== Transient receptor potential cation channel subfamily M member 4 (Trpm4) in Mus musculus ==

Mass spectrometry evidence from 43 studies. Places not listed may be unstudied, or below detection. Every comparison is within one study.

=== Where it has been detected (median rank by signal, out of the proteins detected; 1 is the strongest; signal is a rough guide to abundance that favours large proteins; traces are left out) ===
proximal colon | #1300 of 5900 (1 study)
colon epithelial cells | #1300 of 5800 (4 studies, 980 to 1700)
ileum | #1400 of 6100 (1 study)
colon epithelium (Mus musculus with Citrobacter rodentium) | #1600 of 6300 (1 study)
LM3 cells | #1600 of 5800 (1 study)
small intestine epithelium | #1400 of 4200 (2 studies, 1100 to 1600)
intestinal epithelial cells | #1900 of 7300 (1 study)
distal colon | #1800 of 6000 (1 study)
large intestine | #2800 of 7300 (1 study)
intestine | #2600 of 6200 (2 studies, 1800 to 3400)
small intestine | #2800 of 6000 (2 studies, 2500 to 3000)
jejunum | #2600 of 5400 (3 studies, 1900 to 3600)
colon | #3100 of 7500 (5 studies, 2700 to 5100)
kidney glomerulus | #3500 of 8800 (1 study)
colon (Mus musculus with Citrobacter rodentium) | #2700 of 4700 (1 study)
gastric epithelial cells | #2800 of 4400 (1 study)
glomeruli | #4300 of 9700 (1 study)
nucleus pulposus | #2900 of 4300 (1 study)
Paneth cells (Mus musculus with Salmonella enterica) | #3100 of 4600 (1 study)
Paneth cells | #3200 of 4600 (1 study)
paw skin | #4300 of 6900 (2 studies, 3600 to 5100)
stomach | #4600 of 7400 (2 studies, 4200 to 5100)
fibroblasts | #4900 of 7900 (1 study)
lung fibroblasts | #4900 of 7100 (1 study)
lung | #6000 of 9100 (3 studies, 5400 to 6400)

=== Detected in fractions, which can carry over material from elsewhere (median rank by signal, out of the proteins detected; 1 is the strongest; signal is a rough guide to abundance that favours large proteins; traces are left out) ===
intestine, integral membranes | #240 of 1900 (1 study)
embryonic stem cells, cell surface | #210 of 1000 (1 study)

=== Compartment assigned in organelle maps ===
plasma membrane | E14TG2a cells

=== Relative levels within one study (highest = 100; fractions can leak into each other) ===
small intestine 100, large intestine 98, stomach 51, lung 34
fractions of 4T1 cells: 2800 g pellet 100, large extracellular vesicles 89, blebbisomes 48, motile vesicles 46, down to small extracellular vesicles 23

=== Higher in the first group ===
germ-free vs conventional microbiota [cecum of adult female C57BL/6J mice]: 4-fold (n=7)
differentiated enterocyte-like state (Wnt inhibition with IWP-2) vs crypt-like state (Wnt stimulation with CHIR99021) [mini-gut organoids grown from mouse Lgr5+ intestinal stem cells in Matrigel]: 3.3-fold (n=3)
differentiated (Wnt inhibition, IWP-2) vs crypt-like (Wnt stimulation, CHIR99021) [mini-gut organoids grown in Matrigel from mouse Lgr5+ intestinal stem cells]: 3.3-fold (n=3)

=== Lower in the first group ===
wild-type C. rodentium-attached cells (6 dpi) vs uninfected [EpCAM+ colonic epithelial cells sorted from distal colon of C57BL/6 mice]: 1.5-fold (n=3)
CRM12 C. rodentium-attached cells (6 dpi) vs uninfected [EpCAM+ colonic epithelial cells sorted from distal colon of C57BL/6 mice]: 1.4-fold (n=3)
4 weeks vs 1 week of age [liver of C57BL/6J mice]: quantified only in 1 week (n=10)

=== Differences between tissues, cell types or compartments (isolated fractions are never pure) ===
MoVes vs small EVs [extracellular vesicles from mouse 4T1 breast cancer cells]: 2.2-fold higher (n=3)
MoVes vs large EVs [extracellular vesicles from mouse 4T1 breast cancer cells]: 2.2-fold lower (n=3)
villi vs crypts, both pair-fed [Mus musculus]: 2.3-fold higher (n=7)
epithelial cell-enriched fraction vs whole jejunum tissue [Mus musculus]: 1.7-fold higher (n=9)

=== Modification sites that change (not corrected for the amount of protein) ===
S1102 phosphorylation (Q7TN37): 450 mOsm/l medium vs 350 mOsm/l control, both at 37 °C [quiescent primary lung fibroblasts from mice, grown to confluence in culture]: 1.4-fold lower (n=2)
S527 phosphorylation (Q7TN37): Fgfr2 lacking exon 18 overexpression vs GFP [mouse NMuMG mammary epithelial cells stably expressing the indicated construct]: 1.5-fold lower (n=4)
S527 phosphorylation (Q7TN37): Fgfr2 lacking exon 18 vs full-length Fgfr2 [mouse NMuMG mammary epithelial cells stably expressing the indicated construct]: 1.7-fold lower (n=4)
S527 phosphorylation (Q7TN37): Fgfr2 lacking exon 18 fused to Bicc1 vs full-length Fgfr2 fused to Bicc1 [mouse NMuMG mammary epithelial cells stably expressing the indicated construct]: 1.6-fold lower (n=3)